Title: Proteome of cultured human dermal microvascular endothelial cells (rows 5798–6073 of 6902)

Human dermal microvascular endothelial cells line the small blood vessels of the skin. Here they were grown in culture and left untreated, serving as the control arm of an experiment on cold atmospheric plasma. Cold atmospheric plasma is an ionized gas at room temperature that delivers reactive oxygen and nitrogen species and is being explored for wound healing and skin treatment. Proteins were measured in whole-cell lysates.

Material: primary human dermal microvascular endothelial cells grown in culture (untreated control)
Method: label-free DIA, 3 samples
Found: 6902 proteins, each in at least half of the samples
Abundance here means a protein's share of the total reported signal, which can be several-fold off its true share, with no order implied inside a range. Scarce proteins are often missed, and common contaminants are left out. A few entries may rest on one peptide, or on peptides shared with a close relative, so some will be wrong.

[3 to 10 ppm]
ABHD17B Alpha/beta hydrolase domain-containing protein 17B
ACTR8 Actin-related protein 8
ACVR1 Activin receptor type-1
ADAT3 adenosine deaminase tRNA specific 3
ADGRA3 Adhesion G protein-coupled receptor A3
AEBP2 Zinc finger protein AEBP2
AGTPBP1 Cytosolic carboxypeptidase 1
ALAS1 5-aminolevulinate synthase, non-specific, mitochondrial
AMMECR1L AMMECR1-like protein
ANAPC10 Anaphase-promoting complex subunit 10
ANAPC15 Anaphase-promoting complex subunit 15
ANAPC16 Anaphase-promoting complex subunit 16
ANKS1A Ankyrin repeat and SAM domain-containing protein 1A
AP5B1 AP-5 complex subunit beta-1
ARHGAP27 Rho GTPase-activating protein 27
ARHGAP39 Rho GTPase-activating protein 39
ARMC5 Armadillo repeat-containing protein 5
ARSB Arylsulfatase B
ASB1 Ankyrin repeat and SOCS box protein 1
ASB3 Ankyrin repeat and SOCS box protein 3
ATF2 Cyclic AMP-dependent transcription factor ATF-2
ATP7A Copper-transporting ATPase 1
BANP Protein BANP
BET1 BET1 homolog
BIRC2 Baculoviral IAP repeat-containing protein 2
BNIP3L BCL2/adenovirus E1B 19 kDa protein-interacting protein 3-like
BOLA3 BolA-like protein 3
BRIP1 Fanconi anemia group J protein
C19orf53 Leydig cell tumor 10 kDa protein homolog
C1GALT1C1 C1GALT1-specific chaperone 1
C2orf76 UPF0538 protein C2orf76
C3 Complement C3
C5orf24 UPF0461 protein C5orf24
C7orf25 UPF0415 protein C7orf25
CAAP1 Caspase activity and apoptosis inhibitor 1
CABS1 Calcium-binding and spermatid-specific protein 1
CAMK2A Calcium/calmodulin-dependent protein kinase type II subunit alpha
CBX2 Chromobox protein homolog 2
CBX6 Chromobox protein homolog 6
CCDC88C Protein Daple
CCNYL1 Cyclin-Y-like protein 1
CDR2 Cerebellar degeneration-related protein 2
CELSR1 Cadherin EGF LAG seven-pass G-type receptor 1
CETN3 Centrin-3
CHPT1 Cholinephosphotransferase 1
CHST14 Carbohydrate sulfotransferase 14
CIAO2B Cytosolic iron-sulfur assembly component 2B
CINP Cyclin-dependent kinase 2-interacting protein
CIR1 Corepressor interacting with RBPJ 1
CNNM3 Metal transporter CNNM3
COL12A1 Collagen alpha-1(XII) chain
COQ7 NADPH-dependent 3-demethoxyubiquinone 3-hydroxylase, mitochondrial
CPTP Ceramide-1-phosphate transfer protein
CRADD Death domain-containing protein CRADD
CRIM1 Cysteine-rich motor neuron 1 protein
CRYL1 Lambda-crystallin homolog
CSNK1G2 Casein kinase I isoform gamma-2
CUL7 Cullin-7
CYB5R4 Cytochrome b5 reductase 4
DCAF16 DDB1- and CUL4-associated factor 16
DCAF4 DDB1- and CUL4-associated factor 4
DDHD2 Triacylglycerol hydrolase DDHD2
DEPDC7 DEP domain-containing protein 7
DESI1 Desumoylating isopeptidase 1
DPAGT1 UDP-N-acetylglucosamine--dolichyl-phosphate N-acetylglucosaminephosphotransferase
DYNC2H1 Cytoplasmic dynein 2 heavy chain 1
DYNC2I1 Cytoplasmic dynein 2 intermediate chain 1
EAPP E2F-associated phosphoprotein
EEFSEC Selenocysteine-specific elongation factor
EIPR1 EARP and GARP complex-interacting protein 1
ENSG00000250644 novel protein
ENTR1 Endosome-associated-trafficking regulator 1
EVA1A Protein eva-1 homolog A
EXT1 Exostosin-1
FAM110A Protein FAM110A
FAM118A Protein FAM118A
FAM120B Constitutive coactivator of peroxisome proliferator-activated receptor gamma
FAM20B Glycosaminoglycan xylosylkinase
FAM89B Leucine repeat adapter protein 25
FARP1 FERM, ARHGEF and pleckstrin domain-containing protein 1
FBXL12 F-box/LRR-repeat protein 12
FGD4 FYVE, RhoGEF and PH domain-containing protein 4
FIZ1 Flt3-interacting zinc finger protein 1
GDAP1 Ganglioside-induced differentiation-associated protein 1
GDE1 Glycerophosphodiester phosphodiesterase 1
GEMIN6 Gem-associated protein 6
GJC1 Gap junction gamma-1 protein
GNPTG N-acetylglucosamine-1-phosphotransferase subunit gamma
GPAM Glycerol-3-phosphate acyltransferase 1, mitochondrial
GPBP1 Vasculin
GUF1 Translation factor GUF1, mitochondrial
HAUS2 HAUS augmin-like complex subunit 2
HENMT1 Small RNA 2'-O-methyltransferase
HFE Hereditary hemochromatosis protein
HIRA Protein HIRA
HOXC8 Homeobox protein Hox-C8
HPS3 BLOC-2 complex member HPS3
IFT56 Intraflagellar transport protein 56
IFT81 Intraflagellar transport protein 81 homolog
IGFBP7 Insulin-like growth factor-binding protein 7
ING3 Inhibitor of growth protein 3
INPP4A Inositol polyphosphate-4-phosphatase type I A
IQSEC1 IQ motif and SEC7 domain-containing protein 1
ISG20L2 Interferon-stimulated 20 kDa exonuclease-like 2
ISOC2 Isochorismatase domain-containing protein 2
ITPKB Inositol-trisphosphate 3-kinase B
ITPR2 Inositol 1,4,5-trisphosphate-gated calcium channel ITPR2
ITPRIP Inositol 1,4,5-trisphosphate receptor-interacting protein
JADE2 E3 ubiquitin-protein ligase Jade-2
KALRN Kalirin
KCTD10 BTB/POZ domain-containing adapter for CUL3-mediated RhoA degradation protein 3
KDELR2 ER lumen protein-retaining receptor 2
KDM3A Lysine-specific demethylase 3A
KLHL36 Kelch-like protein 36
KYAT1 Kynurenine--oxoglutarate transaminase 1
LDLRAP1 Low density lipoprotein receptor adapter protein 1
LDOC1 Protein LDOC1
LIMK1 LIM domain kinase 1
LIN52 lin-52 DREAM MuvB core complex component
LRP1 Prolow-density lipoprotein receptor-related protein 1
LRRC1 Leucine-rich repeat-containing protein 1
MACROD1 ADP-ribose glycohydrolase MACROD1
MAEA E3 ubiquitin-protein transferase MAEA
MAN2B2 Epididymis-specific alpha-mannosidase
MAU2 MAU2 chromatid cohesion factor homolog
MCEE Methylmalonyl-CoA epimerase, mitochondrial
MED26 Mediator of RNA polymerase II transcription subunit 26
MFSD6 Major facilitator superfamily domain-containing protein 6
MME Neprilysin
MMS22L Protein MMS22-like
MOB2 MOB kinase activator 2
MROH1 Maestro heat-like repeat-containing protein family member 1
MRPL20 Large ribosomal subunit protein bL20m
MRPL52 Large ribosomal subunit protein mL52
MRPL55 Large ribosomal subunit protein mL55
MTMR10 Myotubularin-related protein 10
NAAA N-acylethanolamine-hydrolyzing acid amidase
NAB2 NGFI-A-binding protein 2
NADSYN1 Glutamine-dependent NAD(+) synthetase
NBEAL1 Neurobeachin-like protein 1
NCOA4 Nuclear receptor coactivator 4
NCOA6 Nuclear receptor coactivator 6
NDUFAF1 Complex I intermediate-associated protein 30, mitochondrial
NEK6 Serine/threonine-protein kinase Nek6
NFKBIB NF-kappa-B inhibitor beta
NFXL1 NF-X1-type zinc finger protein NFXL1
NGRN Neugrin
NHEJ1 Non-homologous end-joining factor 1
NIPA1 Magnesium transporter NIPA1
NKIRAS1 NF-kappa-B inhibitor-interacting Ras-like protein 1
NPM3 Nucleoplasmin-3
NR1H2 Oxysterols receptor LXR-beta
NR2F6 Nuclear receptor subfamily 2 group F member 6
NRDE2 Nuclear exosome regulator NRDE2
NSRP1 Nuclear speckle splicing regulatory protein 1
NUAK2 NUAK family SNF1-like kinase 2
NUDT15 Nucleotide triphosphate diphosphatase NUDT15
NUDT2 Bis(5'-nucleosyl)-tetraphosphatase [asymmetrical]
ORAI1 Calcium release-activated calcium channel protein 1
OXNAD1 Oxidoreductase NAD-binding domain-containing protein 1
OXR1 Oxidation resistance protein 1
PANX1 Pannexin-1
PHACTR2 Phosphatase and actin regulator 2
PHF2 Lysine-specific demethylase PHF2
PICK1 PRKCA-binding protein
PIK3CD Phosphatidylinositol 4,5-bisphosphate 3-kinase catalytic subunit delta isoform
PIP4K2B Phosphatidylinositol 5-phosphate 4-kinase type-2 beta
PIP5K1C Phosphatidylinositol 4-phosphate 5-kinase type-1 gamma
PLCD3 1-phosphatidylinositol 4,5-bisphosphate phosphodiesterase delta-3
PLEKHM1 Pleckstrin homology domain-containing family M member 1
PLEKHM2 Pleckstrin homology domain-containing family M member 2
PLEKHO2 Pleckstrin homology domain-containing family O member 2
PMF1 Polyamine-modulated factor 1
PNMA1 Paraneoplastic antigen Ma1
POLE2 DNA polymerase epsilon subunit 2
PPP3CC Serine/threonine-protein phosphatase 2B catalytic subunit gamma isoform
PRKD3 Serine/threonine-protein kinase D3
PRKRIP1 PRKR-interacting protein 1
PRMT6 Protein arginine N-methyltransferase 6
PTPN3 Tyrosine-protein phosphatase non-receptor type 3
PUS10 tRNA pseudouridine synthase Pus10
PUS7L Pseudouridylate synthase PUS7L
R3HCC1L Coiled-coil domain-containing protein R3HCC1L
RABAC1 Prenylated Rab acceptor protein 1
RAD54B DNA repair and recombination protein RAD54B
RALGAPA1 Ral GTPase-activating protein subunit alpha-1
RASSF3 Ras association domain-containing protein 3
RBKS Ribokinase
RFX5 DNA-binding protein RFX5
RGPD8 RANBP2-like and GRIP domain-containing protein 8
RHBDD1 Rhomboid-related protein 4
RMI1 RecQ-mediated genome instability protein 1
RMND1 Required for meiotic nuclear division protein 1 homolog
RNPC3 RNA-binding region-containing protein 3
RPS6KA5 Ribosomal protein S6 kinase alpha-5
SAC3D1 SAC3 domain containing 1
SAP30 Histone deacetylase complex subunit SAP30
SCAF1 Splicing factor, arginine/serine-rich 19
SCAPER S phase cyclin A-associated protein in the endoplasmic reticulum
SEMA4C Semaphorin-4C
SERPINE2 Glia-derived nexin
SETD2 Histone-lysine N-methyltransferase SETD2
SETDB1 Histone-lysine N-methyltransferase SETDB1
SHB SH2 domain-containing adapter protein B
SKA1 SKA complex subunit 1
SKA2 Spindle and kinetochore-associated protein 2
SLC19A1 Reduced folate transporter
SLC25A23 Mitochondrial adenyl nucleotide antiporter SLC25A23
SLC25A32 Solute carrier family 25 member 32
SLC25A40 Mitochondrial glutathione transporter SLC25A40
SLC37A4 solute carrier family 37 member 4
SLC7A6OS Probable RNA polymerase II nuclear localization protein SLC7A6OS
SMC6 Structural maintenance of chromosomes protein 6
SMDT1 Essential MCU regulator, mitochondrial
SMG5 Nonsense-mediated mRNA decay factor SMG5
SNIP1 Smad nuclear-interacting protein 1
SNX13 Sorting nexin-13
SNX30 Sorting nexin-30
SPA17 Sperm surface protein Sp17
SPG11 Spatacsin
STARD4 StAR-related lipid transfer protein 4
STIL SCL-interrupting locus protein
STK17A Serine/threonine-protein kinase 17A
SUPT7L STAGA complex 65 subunit gamma
SUV39H1 Histone-lysine N-methyltransferase SUV39H1
TACC2 Transforming acidic coiled-coil-containing protein 2
TADA3 Transcriptional adapter 3
TAF9 Transcription initiation factor TFIID subunit 9
TASP1 Threonine aspartase 1
TAX1BP1 Tax1-binding protein 1
TBCEL Tubulin-specific chaperone cofactor E-like protein
TEAD1 Transcriptional enhancer factor TEF-1
TEAD4 Transcriptional enhancer factor TEF-3
TGIF2 Homeobox protein TGIF2
TM7SF2 Delta(14)-sterol reductase TM7SF2
TMEM209 Transmembrane protein 209
TMEM248 Transmembrane protein 248
TMEM258 Dolichyl-diphosphooligosaccharide--protein glycosyltransferase subunit TMEM258
TMEM87B Transmembrane protein 87B
TNC Tenascin
TRAPPC6B Trafficking protein particle complex subunit 6B
TRIM14 Tripartite motif-containing protein 14
TRIM5 Tripartite motif-containing protein 5
TRIM59 Tripartite motif-containing protein 59
TRIM65 E3 ubiquitin-protein ligase TRIM65
TSEN54 tRNA-splicing endonuclease subunit Sen54
TTC17 Tetratricopeptide repeat protein 17
TUFT1 Tuftelin
UBA52 Ubiquitin-ribosomal protein eL40 fusion protein
UIMC1 BRCA1-A complex subunit RAP80
ULK1 Serine/threonine-protein kinase ULK1
ULK3 Serine/threonine-protein kinase ULK3
UNC119 Protein unc-119 homolog A
UQCC1 Ubiquinol-cytochrome c reductase complex assembly factor 1
VEZT Vezatin
VPS37B Vacuolar protein sorting-associated protein 37B
VPS41 Vacuolar protein sorting-associated protein 41 homolog
VRK3 Serine/threonine-protein kinase VRK3
VSIR V-type immunoglobulin domain-containing suppressor of T-cell activation
WDFY3 WD repeat and FYVE domain-containing protein 3
WNK4 Serine/threonine-protein kinase WNK4
XPR1 Solute carrier family 53 member 1
YIF1A Protein YIF1A
YIF1B Protein YIF1B
ZC3HAV1L Zinc finger CCCH-type antiviral protein 1-like
ZEB1 Zinc finger E-box-binding homeobox 1
ZFTRAF1 Zinc finger TRAF-type-containing protein 1
ZFX Zinc finger X-chromosomal protein
ZMYM4 Zinc finger MYM-type protein 4
ZNF131 Zinc finger protein 131
ZNF268 Zinc finger protein 268
ZNF277 Zinc finger protein 277
ZNF320 Zinc finger protein 320
ZNF407 Zinc finger protein 407
ZSWIM8 Zinc finger SWIM domain-containing protein 8
ZYG11B Protein zyg-11 homolog B